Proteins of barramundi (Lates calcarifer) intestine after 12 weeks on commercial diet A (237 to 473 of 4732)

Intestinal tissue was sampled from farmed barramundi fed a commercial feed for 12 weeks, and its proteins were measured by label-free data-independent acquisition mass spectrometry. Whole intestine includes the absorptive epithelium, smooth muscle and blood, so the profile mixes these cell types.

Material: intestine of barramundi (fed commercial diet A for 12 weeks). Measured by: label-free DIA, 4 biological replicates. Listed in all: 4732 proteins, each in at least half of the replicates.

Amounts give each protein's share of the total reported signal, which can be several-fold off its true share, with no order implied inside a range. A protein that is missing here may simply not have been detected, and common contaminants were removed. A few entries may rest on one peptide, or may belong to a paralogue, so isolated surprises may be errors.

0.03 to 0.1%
A0A4W6BJF3 Large ribosomal subunit protein uL16 (60S ribosomal protein L10)
A0A4W6BXC4 Ig-like domain-containing protein
A0A4W6BXM0 Sodium/potassium-transporting ATPase subunit alpha
A0A4W6CC07 B30.2/SPRY domain-containing protein
A0A4W6CEZ1 Ig-like domain-containing protein
A0A4W6CS10 von Willebrand factor A domain-containing protein 5A-like
A0A4W6CU90 Pyruvate dehydrogenase E1 component subunit alpha (EC 1.2.4.1)
A0A4W6DC11 Mucin 2, oligomeric mucus/gel-forming
A0A4W6DE18 Peptidase S1 domain-containing protein
A0A4W6DEB5 Peptidase S1 domain-containing protein
A0A4W6DHQ5 Angiotensin-converting enzyme (EC 3.4.-.-)
A0A4W6DNT9 NACHT domain-containing protein
A0A4W6DQ31 Uncharacterized protein
A0A4W6EA57 Phosphatidylethanolamine binding protein 1
A0A4W6EFY1 Metalloendopeptidase (EC 3.4.24.-)
A0A4W6ETG3 Ubiquitin-like modifier activating enzyme 1
A0A4W6EUI1 Si:dkey-69o16.5
A0A4W6EUY7 Epoxide hydrolase 2, cytoplasmic
A0A4W6EVE0 Annexin
A0A4W6F754 Glutathione peroxidase
A0A4W6FC62 Extended synaptotagmin-like protein 1b
A0A4W6FK16 LIM and SH3 domain protein 1
A0A4W6FMS8 Ig-like domain-containing protein
A0A4W6FXT4 hexokinase (EC 2.7.1.1)
A0A4W6G175 Serpin B6
A0A4W6G7L3 Cadherin-1 (Epithelial cadherin)
ACE2 Angiotensin-converting enzyme (EC 3.4.-.-)
ACO1 Cytoplasmic aconitate hydratase (EC 4.2.1.3) (Citrate hydro-lyase) (Iron-responsive element-binding protein 1)
ACSF2 Medium-chain acyl-CoA ligase ACSF2, mitochondrial (EC 6.2.1.2)
ACTN1 Alpha-actinin-1 (Alpha-actinin cytoskeletal isoform) (F-actin cross-linking protein) (Non-muscle alpha-actinin-1)
ACTR1A Actin related protein 1B
ACY1 N-acyl-aliphatic-L-amino acid amidohydrolase (EC 3.5.1.14) (N-acyl-L-amino-acid amidohydrolase)
AGR2 Anterior gradient 2
AHCYL1 Adenosylhomocysteinase like 1
AHCYL2 Adenosylhomocysteinase like 2b
AIFM1 Apoptosis inducing factor mitochondrion associated 1
ALDH1A2 Retinal dehydrogenase 2 (EC 1.2.1.36) (Aldehyde dehydrogenase family 1 member A2) (Retinaldehyde-specific dehydrogenase type 2)
ALDH4A1 Multifunctional fusion protein
ANPEP Aminopeptidase (EC 3.4.11.-)
anxa13l Annexin
AOC1 Amine oxidase (EC 1.4.3.-)
ARCN1 Coatomer subunit delta
ARPC3 Actin-related protein 2/3 complex subunit 3
ARPC4 Actin-related protein 2/3 complex subunit 4
ARRB2 Arrestin beta 2
ASAH1 Acid ceramidase (EC 3.5.1.23)
ATIC Bifunctional purine biosynthesis protein ATIC (EC 2.1.2.3) (EC 3.5.4.10) (AICAR transformylase/inosine monophosphate cyclohydrolase)
ATP5F1C ATP synthase subunit gamma
atp5if1b ATPase inhibitor, mitochondrial (ATP synthase F1 subunit epsilon)
ATP5PO ATP synthase subunit O, mitochondrial (Oligomycin sensitivity conferral protein)
bpifcl Bactericidal permeability-increasing protein (BPI)
C11orf54 Chromosome 11 open reading frame 54
CAND1 Cullin-associated NEDD8-dissociated protein 1 (Cullin-associated and neddylation-dissociated protein 1)
CAPG Capping protein (actin filament), gelsolin-like b
CAPN1 Calpain-1 catalytic subunit (EC 3.4.22.52) (Calcium-activated neutral proteinase 1) (Calpain mu-type) (Calpain-1 large subunit) (Micromolar-calpain)
CAPN2 Calpain-2 catalytic subunit (EC 3.4.22.53) (Calcium-activated neutral proteinase 2) (Calpain M-type) (Calpain-2 large subunit) (Millimolar-calpain)
capns1a Calpain, small subunit 1 b
CAPZB F-actin-capping protein subunit beta
CBR1 carbonyl reductase (NADPH) (EC 1.1.1.184)
cdc42l Cell division control protein 42 homolog (EC 3.6.5.2)
CFL2 Cofilin 2
CHMP2A Charged multivesicular body protein 2a (Chromatin-modifying protein 2a)
CLIC1 Chloride intracellular channel protein
cltca Clathrin heavy chain
COL1A1 Alpha-1 type I collagen
COPA Coatomer subunit alpha
COPB1 Coatomer subunit beta (Beta-coat protein)
CORO1C Coronin
COTL1 Coactosin-like F-actin binding protein 1
COX4I2 Cytochrome c oxidase subunit 4
COX5A Cytochrome c oxidase subunit 5A, mitochondrial (Cytochrome c oxidase polypeptide Va)
CPNE1 Copine I
CTH Cystathionine gamma-lyase (EC 4.4.1.1) (Cysteine-protein sulfhydrase) (Gamma-cystathionase)
CTSB Cathepsin B (EC 3.4.22.1)
CTSZ cathepsin X (EC 3.4.18.1)
DAO D-amino-acid oxidase (EC 1.4.3.3)
DDX39B Spliceosome RNA helicase DDX39B (EC 3.6.4.13) (56 kDa U2AF65-associated protein) (DEAD box protein UAP56)
DES Desmin b
DPP3 Dipeptidyl peptidase 3 (EC 3.4.14.4) (Dipeptidyl aminopeptidase III) (Dipeptidyl peptidase III)
dpysl2b Dihydropyrimidinase like 2b
dpysl3 Dihydropyrimidinase like 3
DSP Desmoplakin
E7DRM9 superoxide dismutase (EC 1.15.1.1)
EEF1B2 Elongation factor 1-beta
EEF1G Eukaryotic translation elongation factor 1 gamma
EHHADH Peroxisomal bifunctional enzyme (EC 1.1.1.35) (EC 4.2.1.17) (EC 5.3.3.8) (Multifunctional enzyme 1)
EIF2S3 protein-synthesizing GTPase (EC 3.6.5.3)
EIF3B Eukaryotic translation initiation factor 3 subunit B (eIF3b) (Eukaryotic translation initiation factor 3 subunit 9) (eIF-3-eta)
EIF4A3 RNA helicase (EC 3.6.4.13)
eno1b phosphopyruvate hydratase (EC 4.2.1.11) (2-phospho-D-glycerate hydro-lyase)
ENPEP Aminopeptidase (EC 3.4.11.-)
EPRS1 Glutamyl-prolyl-tRNA synthetase 1
erap2 Aminopeptidase (EC 3.4.11.-)
ESD S-formylglutathione hydrolase (EC 3.1.2.12)
ETFA Electron transfer flavoprotein subunit alpha (Alpha-ETF)
FABP6 Gastrotropin (Fatty acid-binding protein 6) (Ileal lipid-binding protein)
FBLL1 rRNA 2'-O-methyltransferase fibrillarin (Histone-glutamine methyltransferase)
fbp1b Fructose-1,6-bisphosphatase 1 (EC 3.1.3.11) (D-fructose-1,6-bisphosphate 1-phosphohydrolase 1) (Liver FBPase)
FH Fumarate hydratase, mitochondrial (EC 4.2.1.2)
FUCA2 Alpha-L-fucosidase (EC 3.2.1.51)
GLRX Glutaredoxin (thioltransferase)
gnb1a Guanine nucleotide-binding protein G(I)/G(S)/G(T) subunit beta-1 (Transducin beta chain 1)
gnb1b Guanine nucleotide-binding protein G(I)/G(S)/G(T) subunit beta-1 (Transducin beta chain 1)
GNPDA1 Glucosamine-6-phosphate isomerase (EC 3.5.99.6) (Glucosamine-6-phosphate deaminase)
GSTM3 glutathione transferase (EC 2.5.1.18)
GTPBP1 GTP-binding protein 1
HAAO 3-hydroxyanthranilate 3,4-dioxygenase (EC 1.13.11.6) (3-hydroxyanthranilate oxygenase) (3-HAO) (3-hydroxyanthranilic acid dioxygenase) (HAD)
HADH 3-hydroxyacyl-CoA dehydrogenase (EC 1.1.1.35)
hk2 Hexokinase-2 (EC 2.7.1.1) (Hexokinase type II)
HNRNPAB Heterogeneous nuclear ribonucleoprotein A/Ba
HNRNPUL1 Heterogeneous nuclear ribonucleoprotein U like 1
hsd17b12b Hydroxysteroid (17-beta) dehydrogenase 12b
HSPA9 Stress-70 protein, mitochondrial (75 kDa glucose-regulated protein) (Heat shock 70 kDa protein 9)
ISOC2 Isochorismatase domain containing 2
KARS1 Lysine--tRNA ligase (EC 6.1.1.6) (Lysyl-tRNA synthetase)
LDHA L-lactate dehydrogenase (EC 1.1.1.27)
LOC108873479 5'-nucleotidase, cytosolic IB a
LOC108874633 Fibrinogen alpha chain
LOC108875225 Serine/threonine-protein phosphatase (EC 3.1.3.16)
LOC108876274 14-3-3 domain-containing protein
LOC108876744 Cytochrome c oxidase subunit 5A, mitochondrial (Cytochrome c oxidase polypeptide Va)
LOC108878236 Serpin peptidase inhibitor, clade A (alpha-1 antiproteinase, antitrypsin), member 7
LOC108879031 Flavin-containing monooxygenase (EC 1.-.-.-)
LOC108880419 Tubulin alpha chain
LOC108880547 B30.2/SPRY domain-containing protein
LOC108885940 Protein S100 (S100 calcium-binding protein)
LOC108886517 Ras homolog family member A
LOC108889816 Cytochrome c oxidase subunit 5B2
LOC108891002 C1q domain-containing protein
LOC108891007 C1q domain-containing protein
LOC108891824 Proteasome subunit alpha type
LOC108894289 Large ribosomal subunit protein uL11 (60S ribosomal protein L12)
LOC108895335 Ras-related protein Rab-1A
LOC108896145 Tubulin beta chain
LOC108897931 S-(hydroxymethyl)glutathione dehydrogenase (EC 1.1.1.284)
LOC108900025 Carbonic anhydrase (EC 4.2.1.1)
LOC108900584 Dipeptidyl-peptidase 4
LOC108901386 small monomeric GTPase (EC 3.6.5.2)
LOC108901962 Septin-7
LOC108903054 Thioredoxin
LOC108903072 Thioredoxin
MED12 Large ribosomal subunit protein eL42 (60S ribosomal protein L36a)
mep1a.2 Meprin A subunit (EC 3.4.24.-) (Endopeptidase-2)
MEP1B Meprin A subunit (EC 3.4.24.-) (Endopeptidase-2)
MGST1 Microsomal glutathione S-transferase 1 (EC 2.5.1.18)
MIF Macrophage migration inhibitory factor (EC 5.3.2.1) (EC 5.3.3.12) (L-dopachrome isomerase) (L-dopachrome tautomerase) (Phenylpyruvate tautomerase)
MPP1 55 kDa erythrocyte membrane protein (Membrane protein, palmitoylated 1)
MTHFD1 C-1-tetrahydrofolate synthase, cytoplasmic (EC 1.5.1.5) (EC 3.5.4.9) (EC 6.3.4.3)
MVP Major vault protein
MYLK Myosin light chain kinase
nccrp1 P1, F-box associated domain containing
NDUFS1 NADH-ubiquinone oxidoreductase 75 kDa subunit, mitochondrial
NIT2 omega-amidase (EC 3.5.1.3) (Nitrilase homolog 2)
ogdhb 2-oxoglutarate dehydrogenase complex component E1
PC Pyruvate carboxylase (EC 6.4.1.1)
PDIA4 Protein disulfide-isomerase A4 (EC 5.3.4.1)
PDIA6 Protein disulfide-isomerase A6 (EC 5.3.4.1)
PDZK1 PDZ domain containing 1
PFN2 Profilin
PHB2 Prohibitin
PKLR Pyruvate kinase (EC 2.7.1.40)
plecb Plectin a
PNPT1 polyribonucleotide nucleotidyltransferase (EC 2.7.7.8) (Polynucleotide phosphorylase 1)
ppiab Peptidyl-prolyl cis-trans isomerase (PPIase) (EC 5.2.1.8)
PRPF19 Pre-mRNA-processing factor 19 (EC 2.3.2.27)
PSMA1 Proteasome subunit alpha type
PSMA4 Proteasome subunit alpha type
PSMA5 Proteasome subunit alpha type
PSMA8 Proteasome subunit alpha type
PSMB1 Proteasome subunit beta
PSME1 Proteasome activator complex subunit 1 (Proteasome activator 28 subunit alpha)
PSME2 Proteasome activator complex subunit 2 (Proteasome activator 28 subunit beta)
PSME3 Proteasome activator complex subunit 3 (Activator of multicatalytic protease subunit 3) (Proteasome activator 28 subunit gamma)
PTER Phosphotriesterase-related protein (Parathion hydrolase-related protein)
PYGM Alpha-1,4 glucan phosphorylase (EC 2.4.1.1)
pyroxd2 Pyridine nucleotide-disulfide oxidoreductase domain-containing protein 2
QARS1 glutamine--tRNA ligase (EC 6.1.1.18) (Glutaminyl-tRNA synthetase)
RAB11A Ras-related protein Rab-11A (EC 3.6.5.2)
rac2 Rac family small GTPase 2
RIDA Reactive intermediate imine deaminase A homolog
RILPL1 RILP-like protein 1 (Rab-interacting lysosomal-like protein 1)
RPL14 Large ribosomal subunit protein eL14 (60S ribosomal protein L14)
RPL15 Ribosomal protein L15
RPL17 Large ribosomal subunit protein uL22 (60S ribosomal protein L17)
RPL23 Large ribosomal subunit protein uL14 (60S ribosomal protein L23)
RPL26L1 Large ribosomal subunit protein uL24 (60S ribosomal protein L26)
RPL27A Large ribosomal subunit protein uL15 (60S ribosomal protein L27a)
RPL3 Large ribosomal subunit protein uL3 (60S ribosomal protein L3)
RPL30 Large ribosomal subunit protein eL30 (60S ribosomal protein L30)
RPL35A Large ribosomal subunit protein eL33 (60S ribosomal protein L35a)
RPL4 Ribosomal protein L4
RPN1 Dolichyl-diphosphooligosaccharide--protein glycosyltransferase subunit 1
RPS11 Small ribosomal subunit protein uS17 (40S ribosomal protein S11)
RPS13 Small ribosomal subunit protein uS15 (40S ribosomal protein S13)
RPS16 40S ribosomal protein S16
RPS18 Small ribosomal subunit protein uS13 (40S ribosomal protein S18)
RPS2 Small ribosomal subunit protein uS5 (40S ribosomal protein S2)
RPS23 Small ribosomal subunit protein uS12 (40S ribosomal protein S23)
RPS25 40S ribosomal protein S25
RPS26 40S ribosomal protein S26
RPS27 40S ribosomal protein S27
RSU1 Ras suppressor protein 1
s100a10a Protein S100 (S100 calcium-binding protein)
s100v2 S100/CaBP-9k-type calcium binding subdomain domain-containing protein
SARS1 serine--tRNA ligase (EC 6.1.1.11) (Seryl-tRNA synthetase)
scarb2a Scavenger receptor class B, member 2a
SDHA Succinate dehydrogenase [ubiquinone] flavoprotein subunit, mitochondrial (EC 1.3.5.1)
SEPTIN6 Septin
serpinc1 Serpin domain-containing protein
SFXN1 Sidoreflexin
SHMT1 Serine hydroxymethyltransferase (EC 2.1.2.1)
SHMT2 glycine hydroxymethyltransferase (EC 2.1.2.1)
SND1 Staphylococcal nuclease domain-containing protein (EC 3.1.31.1)
SOD2 Superoxide dismutase
SPTAN1 Spectrin alpha, non-erythrocytic 1
SQOR Sulfide quinone oxidoreductase
STT3A Dolichyl-diphosphooligosaccharide--protein glycosyltransferase subunit STT3A (EC 2.4.99.18)
SUCLG2 Succinate--CoA ligase
TMLHE Trimethyllysine dioxygenase, mitochondrial
tubb4bl Tubulin beta chain
TWF1 Twinfilin-1
TXNDC17 Thioredoxin domain-containing protein 17
ube2nb Ubiquitin-conjugating enzyme E2Nb
UGDH UDP-glucose 6-dehydrogenase (EC 1.1.1.22)
UGGT1 UDP-glucose glycoprotein glucosyltransferase 1
UQCRC1 Ubiquinol-cytochrome c reductase core protein 1
UQCRC2 Ubiquinol-cytochrome c reductase core protein 2b
USP14 Ubiquitin carboxyl-terminal hydrolase (EC 3.4.19.12)
VCL Metavinculin
VDAC2 Voltage-dependent anion-selective channel protein 2
WDR1 WD repeat domain 1
YKT6 YKT6 v-SNARE homolog (S. cerevisiae)
YWHAG Tyrosine 3-monooxygenase/tryptophan 5-monooxygenase activation protein gamma
YWHAQ Tyrosine 3-monooxygenase/tryptophan 5-monooxygenase activation protein, theta polypeptide b
zgc:153867 Myosin light polypeptide 6 isoform X3
zgc:162816 D-serine dehydratase
zgc:64106 Retinol dehydrogenase 12